**Dcakd, Dephospho-CoA kinase domain-containing protein, Rattus norvegicus**

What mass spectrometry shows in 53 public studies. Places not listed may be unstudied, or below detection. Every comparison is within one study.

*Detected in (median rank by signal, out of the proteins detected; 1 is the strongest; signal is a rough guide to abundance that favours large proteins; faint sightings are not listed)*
- Sertoli cells: rank 710 of 4400 (1 study)
- heart primordium: rank 1100 of 7200 (1 study)
- primitive heart tube: rank 1300 of 7100 (1 study)
- RCS cells: rank 970 of 3400 (1 study)
- atrial cardiomyocytes: rank 1100 of 4400 (1 study)
- PC12 cells: rank 1100 of 3600 (1 study)
- kidney tubules: rank 1500 of 5900 (1 study)
- bone marrow mesenchymal stromal cells: rank 1800 of 7300 (1 study)
- spinal cord: rank 1600 of 5500 (4 studies, 1300 to 4200)
- glomerulus: rank 1700 of 6200 (1 study)
- right ventricle: rank 1600 of 5300 (1 study)
- liver: rank 1500 of 4100 (5 studies, 1400 to 3400)
- spermatocytes: rank 1600 of 4300 (1 study)
- heart ventricle: rank 1200 of 2100 (1 study)
- frontal cortex: rank 1900 of 4800 (1 study)
- left ventricle: rank 2000 of 5400 (1 study)
- biotube graft: rank 1100 of 1600 (1 study)
- spermatids: rank 1800 of 4200 (1 study)
- cardiomyocytes: rank 1700 of 3500 (4 studies, 590 to 2700)
- cerebellar white matter: rank 2100 of 4900 (1 study)
- cultured neuronal cells: rank 2300 of 6300 (1 study)
- cardiomyocyte-neuron co-culture: rank 1500 of 2500 (1 study)
- testis: rank 2000 of 4200 (2 studies, 1400 to 2500)
- trigeminal ganglion: rank 2100 of 4800 (1 study)
- heart: rank 2000 of 4400 (6 studies, 1300 to 2400)
- cortical neurons: rank 1800 of 3300 (2 studies, 1100 to 2500)
- kidney: rank 2500 of 6200 (4 studies, 1500 to 3600)
- hippocampus: rank 2700 of 6800 (4 studies, 2000 to 3700)
- left atrium: rank 2500 of 5600 (1 study)
- right atrium: rank 2600 of 5700 (1 study)
- cerebellum molecular layer: rank 2500 of 5100 (1 study)
- heart left ventricle: rank 2000 of 3300 (2 studies, 1500 to 2600)
- lung: rank 3100 of 7600 (2 studies, 3000 to 3200)
- INS-1 832/13 cells: rank 2100 of 3200 (1 study)
- lateral septum: rank 2300 of 3800 (1 study)
- brain: rank 2300 of 3600 (4 studies, 2000 to 4800)
- INS-1 cells: rank 2800 of 5000 (1 study)
- neurointermediate lobe of pituitary: rank 3900 of 7400 (2 studies, 3600 to 4300)
- INS-1E cells: rank 4800 of 10000 (1 study)

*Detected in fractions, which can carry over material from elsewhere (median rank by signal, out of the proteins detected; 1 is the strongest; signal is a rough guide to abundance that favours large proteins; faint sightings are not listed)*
- L6 myoblasts, membranes: rank 770 of 6200 (1 study)
- INS-1E cells, membranes: rank 2600 of 9300 (1 study)

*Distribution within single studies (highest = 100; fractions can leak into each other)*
- right ventricle 100, left ventricle 67, left atrium 37, right atrium 35
- tumor cell spheroids 100, angiotumoroids 61, microvascular fragment spheroids 47
- fractions of INS-1E cells: membranes 100, whole 36, nucleus 17, cytoplasm 3

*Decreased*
- angiotumoroid (tumor cells plus microvascular fragments) vs tumor cell spheroid, in angiotumoroids of primary rat breast tumor cells co-cultured with adipose-derived microvascular fragments in low-attachment culture vs spheroids of primary rat breast tumor cells grown in low-attachment culture: 1.7-fold (n=4)
- 3 days of differentiation vs undifferentiated myoblasts, in membrane-enriched fraction of rat L6 myoblast cell line differentiated into myotubes: 1.4-fold (n=3)
- 7-day myotubes vs undifferentiated myoblasts, in membrane-enriched fraction of rat L6 myoblast cell line differentiated into myotubes: 1.9-fold (n=3)

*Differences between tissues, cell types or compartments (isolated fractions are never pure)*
- cardiac fibroblasts vs cardiomyocytes, in Rattus norvegicus: 3.2-fold lower (n=3)
- cytoplasm vs total lysate, in Rattus norvegicus INS-1E cells: 11-fold lower (n=3)
- membrane fraction vs total lysate, in Rattus norvegicus INS-1E cells: 2.1-fold higher (n=3)
- nucleus vs total lysate, in Rattus norvegicus INS-1E cells: 2.1-fold lower (n=3)
- kidney vs lung, in Rattus norvegicus: 2.2-fold higher (n=8, technical repeats)
- left atrium vs left ventricle, in heart tissue of rats: 1.6-fold lower (n=3)
- lung vs kidney, in Rattus norvegicus: 1.9-fold lower (n=4)
- right atrium vs right ventricle, in heart tissue of rats: 2.7-fold lower (n=3)